## Homo sapiens TRMT44 (Probable tRNA (uracil-O(2)-)-methyltransferase)

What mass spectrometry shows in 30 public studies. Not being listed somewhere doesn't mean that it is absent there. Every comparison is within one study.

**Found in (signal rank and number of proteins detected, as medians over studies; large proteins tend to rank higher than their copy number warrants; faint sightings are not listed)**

- LS180 cells | rank 2100 of 11000 (1 study)
- mesenchymal stem cells | rank 3800 of 6300 (1 study)
- 2-cell embryo | rank 3900 of 6100 (1 study)
- HEK293T cells | rank 4700 of 8200 (2 studies, 2800 to 6600)
- Jurkat cells | rank 4700 of 7700 (1 study)
- NCI-H929 cells | rank 5300 of 8500 (1 study)
- JJN-3 cells | rank 5400 of 8400 (1 study)
- T-REx-293 cells | rank 5700 of 8900 (1 study)
- HEK293 cells | rank 6000 of 8700 (1 study)
- D283 Med cells | rank 6400 of 9600 (1 study)
- 1321N1 cells | rank 7400 of 11000 (1 study)

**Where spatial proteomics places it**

- cytosol | NCI-H2009 cells, HEK293 cells
- cytosol, including cytoskeleton | HCC827 cells, NCI-H322 cells

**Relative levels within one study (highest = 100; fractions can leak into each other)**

- CCRF-SB cells 100, Jurkat cells 90, A3 cells 78, KARPAS-45 cells 75, down to 697 cells 36

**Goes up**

- primary B cells isolated from human peripheral blood and cultured | EBV infection (2 days) vs uninfected | 2.9-fold (n=3)
- primary B cells isolated from human peripheral blood and cultured | EBV infection (4 days) vs uninfected | 2.2-fold (n=3)
- primary B cells isolated from human peripheral blood and cultured | EBV infection (7 days) vs uninfected | 2-fold (n=3)
- primary B cells isolated from human peripheral blood and cultured | EBV infection (14 days) vs uninfected | 1.8-fold (n=3)
- human HCT116 cells with auxin-inducible degron-tagged UPF1 | auxin-induced UPF1 depletion (15 h) vs DMSO | 1.5-fold (n=5)
- human HCT116 cells with auxin-inducible degron-tagged UPF1 | auxin-induced UPF1 depletion (24 h) vs DMSO | 1.5-fold (n=4)
- human induced pluripotent stem cell-derived retinal pigment epithelium monolayers | 48 h after enzymatic dissociation vs undissociated monolayer | 1.7-fold (n=3)
- in vitro differentiated human SGBS adipocytes | rosiglitazone vs DMSO (8 days) | 2.3-fold (n=3)

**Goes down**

- embryoid bodies differentiated from human hi12 iPSCs vs human hi12 induced pluripotent stem cells | embryoid bodies vs iPSCs | 1.4-fold (n=3)
- human IMR90 lung fibroblasts | replicative senescence vs proliferative | 2.1-fold (n=4)
- H9 human embryonic stem cells differentiating into induced neurons by NGN2 induction | day 1 vs day 0 of neuronal differentiation | 1.4-fold (n=2)
- H9 human embryonic stem cells differentiating into induced neurons by NGN2 induction | day 2 vs day 0 of neuronal differentiation | 1.8-fold (n=2)
- H9 human embryonic stem cells differentiating into induced neurons by NGN2 induction | day 4 vs day 0 of neuronal differentiation | 1.8-fold (n=2)
- H9 human embryonic stem cells differentiating into induced neurons by NGN2 induction | day 6 vs day 0 of neuronal differentiation | 1.8-fold (n=2); this study has 3 more such comparisons
- human LNCaP cells | compound T (48 h) vs DMSO | 2-fold (n=3)
- human MM.1S multiple myeloma cells | E14 (1 µM, 18 h) vs DMSO | 2.3-fold (n=4)
- human PC3 cells | compound T (48 h) vs DMSO | 1.6-fold (n=3)
- human induced pluripotent stem cell-derived retinal pigment epithelium monolayers | 12 h after enzymatic dissociation vs undissociated monolayer | 7.3-fold (n=3)
- in vitro differentiated human SGBS adipocytes | 10 µM TCBPA vs DMSO (8 days) | quantified only in DMSO 8 days (n=4)

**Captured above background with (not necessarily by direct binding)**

- anti-FLAG pull-downs from human Flp-In T-REx HEK293 cells inducibly expressing V5-FLAG-tagged GCase or empty vector | wild-type GCase pull-down vs empty vector control | 11-fold (n=2)
- anti-FLAG pull-downs from human Flp-In T-REx HEK293 cells inducibly expressing V5-FLAG-tagged GCase or empty vector | E326K GCase pull-down vs empty vector control | 12-fold (n=2)
- anti-FLAG pull-downs from human Flp-In T-REx HEK293 cells inducibly expressing V5-FLAG-tagged GCase or empty vector | L444P GCase pull-down vs empty vector control | 13-fold (n=2)
- Halo-tag affinity purifications from transiently transfected human 293T cells | Halo-SAP25 del21-40 pull-down vs Halo alone | quantified only in SAP25 del21-40 (n=3)
- human NCI-H69 small cell lung cancer cells | EZH2 ProtA-TurboID vs IgG control, after DMSO | 3.2-fold (n=3)

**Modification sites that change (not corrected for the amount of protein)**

- S515 phosphorylation (Q8IYL2): human BL-2 Burkitt lymphoma cells | 30 min anti-IgM stimulation vs unstimulated, both with DMSO solvent | 1.6-fold higher (n=2)
- S533 phosphorylation (Q8IYL2): human BL-2 Burkitt lymphoma cells | 30 min anti-IgM stimulation vs unstimulated, both with DMSO solvent | 1.6-fold higher (n=2)
- S78 phosphorylation (Q8IYL2): human RPE-1 retinal pigment epithelial cells | DYRK1A(WT)-SFB overexpression vs parental | 1.8-fold lower (n=4)
- S78 phosphorylation (Q8IYL2): human RPE-1 retinal pigment epithelial cells | kinase-dead DYRK1A(K188R)-SFB vs wild-type DYRK1A-SFB overexpression | 2-fold higher (n=4)
- S78 phosphorylation (Q8IYL2): human pluripotent stem cells differentiating into cerebral organoids | 8 days vs 0 min of differentiation | 1.4-fold lower (n=4)
- S78 phosphorylation (Q8IYL2): human U251 glioblastoma cells | 10 µM L41 (72 h) vs untreated | 2.3-fold lower (n=4)